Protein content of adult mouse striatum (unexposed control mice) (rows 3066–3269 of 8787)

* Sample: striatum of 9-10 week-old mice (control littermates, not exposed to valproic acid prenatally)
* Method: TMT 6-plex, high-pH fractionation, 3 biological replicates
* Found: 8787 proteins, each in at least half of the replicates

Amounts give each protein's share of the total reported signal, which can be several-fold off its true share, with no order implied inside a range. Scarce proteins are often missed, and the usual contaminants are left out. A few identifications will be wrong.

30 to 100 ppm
symbol,name
Abca3,Phospholipid-transporting ATPase ABCA3
Abl1,Tyrosine-protein kinase ABL1
Acad11,Acyl-CoA dehydrogenase family member 11
Acbd6,Acyl-CoA-binding domain-containing protein 6
Acyp2,Acylphosphatase-2
Aimp2,Aminoacyl tRNA synthase complex-interacting multifunctional protein 2
Akap1,"A-kinase anchor protein 1, mitochondrial"
Ankmy2,Ankyrin repeat and MYND domain-containing protein 2
Anpep,Aminopeptidase N
Anxa11,Annexin A11
Aplp2,Amyloid beta precursor like protein 2
Apoo,MICOS complex subunit Mic26
Arpin,Arpin
Arpp19,cAMP-regulated phosphoprotein 19
Astn2,Astrotactin-2
Atat1,Alpha-tubulin N-acetyltransferase 1
Atl3,Atlastin-3
Bcam,Basal cell adhesion molecule
Bcap29,B-cell receptor-associated protein 29
Bicd2,Protein bicaudal D homolog 2
Bmerb1,bMERB domain-containing protein 1
Bsdc1,BSD domain-containing protein 1
Carmil2,"Capping protein, Arp2/3 and myosin-I linker protein 2"
Cast,Calpastatin
Cbr4,3-oxoacyl-[acyl-carrier-protein] reductase
Ccdc124,Coiled-coil domain-containing protein 124
Ccdc136,Coiled-coil domain-containing protein 136
Ccdc88c,Protein Daple
Ccdc9,Coiled-coil domain-containing protein 9
Cd2ap,CD2-associated protein
Cdipt,CDP-diacylglycerol--inositol 3-phosphatidyltransferase
Cdk14,Cyclin-dependent kinase 14
Cdk16,Cyclin-dependent kinase 16
Cdk18,Cyclin-dependent kinase 18
Cds2,Phosphatidate cytidylyltransferase 2
Celf1,CUGBP Elav-like family member 1
Chmp6,Charged multivesicular body protein 6
Cirbp,Cold-inducible RNA-binding protein
Clcn3,H(+)/Cl(-) exchange transporter 3
Clstn3,Calsyntenin-3
Cnnm2,Metal transporter CNNM2
Cnot10,CCR4-NOT transcription complex subunit 10
Cnpy3,Protein canopy homolog 3
Crebbp,Histone lysine acetyltransferase CREBBP
Crip2,Cysteine-rich protein 2
Crot,Peroxisomal carnitine O-octanoyltransferase
Cryzl1,Quinone oxidoreductase-like protein 1
Cstf3,Cleavage stimulation factor subunit 3
Ctr9,RNA polymerase-associated protein CTR9 homolog
Dbi,Acyl-CoA-binding protein
Ddah2,Putative hydrolase DDAH2
Ddi2,Protein DDI1 homolog 2
Denr,Density-regulated protein
Dgkg,Diacylglycerol kinase gamma
Dnajb12,DnaJ homolog subfamily B member 12
Doc2a,Double C2-like domain-containing protein alpha
Dock5,Dedicator of cytokinesis protein 5
Dpp8,Dipeptidyl peptidase 8
Dtymk,Thymidylate kinase
Dysf,Dysferlin
Edf1,Endothelial differentiation-related factor 1
Egfr,Epidermal growth factor receptor
Eif2b5,Translation initiation factor eIF2B subunit epsilon
Elapor2,Endosome/lysosome-associated apoptosis and autophagy regulator family member 2
Epha5,Ephrin type-A receptor 5
Ephb1,Ephrin type-B receptor 1
Ephb2,Ephrin type-B receptor 2
Erlec1,Endoplasmic reticulum lectin 1
Fam81a,Protein FAM81A
Fcho2,F-BAR domain only protein 2
Fkbp2,Peptidyl-prolyl cis-trans isomerase FKBP2
Galnt2,Polypeptide N-acetylgalactosaminyltransferase 2
Gde1,Glycerophosphodiester phosphodiesterase 1
Gfod1,Glucose-fructose oxidoreductase domain-containing protein 1
Gfra1,GDNF family receptor alpha-1
Ghitm,Growth hormone-inducible transmembrane protein
Gmppb,Mannose-1-phosphate guanylyltransferase catalytic subunit beta
Gnai3,Guanine nucleotide-binding protein G(i) subunit alpha-3
Golga1,Golgin subfamily A member 1
Golph3,Golgi phosphoprotein 3
Gpt2,Alanine aminotransferase 2
Gpx1,Glutathione peroxidase 1
Gramd4,GRAM domain-containing protein 4
Grik5,"Glutamate receptor ionotropic, kainate 5"
Grm8,Metabotropic glutamate receptor 8
Guf1,"Translation factor Guf1, mitochondrial"
H2ax,Histone H2AX
Hint2,Adenosine 5'-monophosphoramidase HINT2
Igsf21,Immunoglobulin superfamily member 21
Ildr2,Immunoglobulin-like domain-containing receptor 2
Ilkap,Integrin-linked kinase-associated serine/threonine phosphatase 2C
Isy1,Pre-mRNA-splicing factor ISY1 homolog
Itm2c,Integral membrane protein 2C
Itpa,Inosine triphosphate pyrophosphatase
Kcnab1,Voltage-gated potassium channel subunit beta-1
Kcnip4,Kv channel-interacting protein 4
Kdsr,3-ketodihydrosphingosine reductase
Klc4,Kinesin light chain 4
Larp7,La-related protein 7
Ldah,Lipid droplet-associated hydrolase
Lima1,LIM domain and actin-binding protein 1
Lmbrd2,G-protein coupled receptor-associated protein LMBRD2
Lrrc8c,Volume-regulated anion channel subunit LRRC8C
Man2c1,Alpha-mannosidase 2C1
Map2k2,Dual specificity mitogen-activated protein kinase kinase 2
Mcts1,Malignant T-cell-amplified sequence 1
Mettl13,eEF1A lysine and N-terminal methyltransferase
Mib1,E3 ubiquitin-protein ligase MIB1
Mical1,[F-actin]-monooxygenase MICAL1
Mpp7,MAGUK p55 subfamily member 7
Mrpl45,Large ribosomal subunit protein mL45
Mrpl9,Large ribosomal subunit protein bL9m
Mrps28,Small ribosomal subunit protein bS1m
Mrps6,Small ribosomal subunit protein bS6m
Mrps7,Small ribosomal subunit protein uS7m
mt-Nd2,NADH-ubiquinone oxidoreductase chain 2
Nars2,Asparaginyl-tRNA synthetase
Ncor2,Nuclear receptor corepressor 2
Ndufb3,NADH dehydrogenase [ubiquinone] 1 beta subcomplex subunit 3
Nectin1,Nectin-1
Nova2,RNA-binding protein Nova-2
Nup160,Nuclear pore complex protein Nup160
Nyap2,Neuronal tyrosine-phosphorylated phosphoinositide-3-kinase adapter 2
Ociad1,OCIA domain-containing protein 1
Olfm2,Noelin-2
Osbpl10,Oxysterol-binding protein-related protein 10
Osbpl2,Oxysterol-binding protein-related protein 2
Otulin,Ubiquitin thioesterase otulin
Pbrm1,Protein polybromo-1
Pcsk1,Neuroendocrine convertase 1
Pgls,6-phosphogluconolactonase
Phf14,PHD finger protein 14
Pmm1,Phosphomannomutase 1
Pnpo,Pyridoxine-5'-phosphate oxidase
Ppp2r2d,Serine/threonine-protein phosphatase 2A 55 kDa regulatory subunit B delta isoform
Ppp2r5b,Serine/threonine-protein phosphatase 2A 56 kDa regulatory subunit beta isoform
Prkg2,cGMP-dependent protein kinase 2
Prpf4,U4/U6 small nuclear ribonucleoprotein Prp4
Psmb3,Proteasome subunit beta type-3
Psmd7,26S proteasome non-ATPase regulatory subunit 7
Ptk7,Inactive tyrosine-protein kinase 7
Ptpn1,Tyrosine-protein phosphatase non-receptor type 1
Ptprt,Receptor-type tyrosine-protein phosphatase T
Rab4a,Ras-related protein Rab-4A
Rab6b,Ras-related protein Rab-6B
Rabl3,Rab-like protein 3
Reln,Reelin
Rftn1,Raftlin
Ripor1,Rho family-interacting cell polarization regulator 1
Rpl27a,Large ribosomal subunit protein uL15
Rpl37,Large ribosomal subunit protein eL37
Rps25,Small ribosomal subunit protein eS25
Rufy2,RUN and FYVE domain-containing protein 2
Scn1b,Sodium channel regulatory subunit beta-1
Selenoo,"Protein adenylyltransferase SelO, mitochondrial"
Senp7,Sentrin-specific protease 7
Sf1,Splicing factor 1
Slc16a1,Monocarboxylate transporter 1
Slc25a10,Mitochondrial dicarboxylate carrier
Slc25a24,Mitochondrial adenyl nucleotide antiporter SLC25A24
Slc2a1,"Solute carrier family 2, facilitated glucose transporter member 1"
Slc38a3,Sodium-coupled neutral amino acid transporter 3
Smarcc1,SWI/SNF complex subunit SMARCC1
Sncb,Beta-synuclein
Snw1,SNW domain-containing protein 1
Snx15,Sorting nexin-15
Spcs2,Signal peptidase complex subunit 2
Spred1,"Sprouty-related, EVH1 domain-containing protein 1"
Ssbp1,"Single-stranded DNA-binding protein, mitochondrial"
St8sia3,"Alpha-N-acetylneuraminate alpha-2,8-sialyltransferase ST8SIA3"
Stau2,Double-stranded RNA-binding protein Staufen homolog 2
Stk11,Serine/threonine-protein kinase STK11
Stk25,Serine/threonine-protein kinase 25
Swap70,Switch-associated protein 70
Synm,Synemin
Tbc1d23,TBC1 domain family member 23
Tbc1d8,TBC1 domain family member 8
Tcaf1,TRPM8 channel-associated factor 1
Tdrd3,Tudor domain-containing protein 3
Tesc,Calcineurin B homologous protein 3
Tmcc3,Transmembrane and coiled-coil domain protein 3
Tmem33,Transmembrane protein 33
Tprg1l,Tumor protein p63-regulated gene 1-like protein
Trappc14,Trafficking protein particle complex subunit 14
Trmt10c,tRNA methyltransferase 10 homolog C
Tsc22d1,TSC22 domain family protein 1
Ttc27,Tetratricopeptide repeat protein 27
Tusc3,Dolichyl-diphosphooligosaccharide--protein glycosyltransferase subunit TUSC3
Txndc5,Thioredoxin domain-containing protein 5
Txnrd2,"Thioredoxin reductase 2, mitochondrial"
Uap1,UDP-N-acetylhexosamine pyrophosphorylase
Ube2j1,Ubiquitin-conjugating enzyme E2 J1
Ubxn4,UBX domain-containing protein 4
Uqcrh,"Cytochrome b-c1 complex subunit 6, mitochondrial"
Usp39,Ubiquitin carboxyl-terminal hydrolase 39
Vti1a,Vesicle transport through interaction with t-SNAREs homolog 1A
Wdr26,WD repeat-containing protein 26
Wdr5,WD repeat-containing protein 5
Wdr59,GATOR2 complex protein WDR59
Zc3h14,Zinc finger CCCH domain-containing protein 14
Zc3h4,Zinc finger CCCH domain-containing protein 4
Zmat2,Zinc finger matrin-type protein 2
Zswim8,Zinc finger SWIM domain-containing protein 8
Zyx,Zyxin